== Trypanosoma brucei Tb927.7.6090 (eukaryotic translation initiation factor 3 subunit a) ==

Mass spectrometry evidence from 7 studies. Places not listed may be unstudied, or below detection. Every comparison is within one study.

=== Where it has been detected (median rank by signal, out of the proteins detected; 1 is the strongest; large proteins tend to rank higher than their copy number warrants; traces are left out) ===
- bloodstream form; rank 260 of 3900 (1 study)
- cultured cells; rank 310 of 3700 (4 studies, 120 to 580)

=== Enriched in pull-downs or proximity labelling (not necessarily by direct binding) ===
- PABP1-TurboID pull-down vs untagged wild-type control — streptavidin pull-downs of biotinylated proteins from Trypanosoma brucei bloodstream-form cells — quantified only in PABP1 bait (n=3)
- TbVPS23 pull-down vs untagged control pull-down — anti-GFP pull-downs from cryomilled Trypanosoma brucei cells — 3.6× (n=2)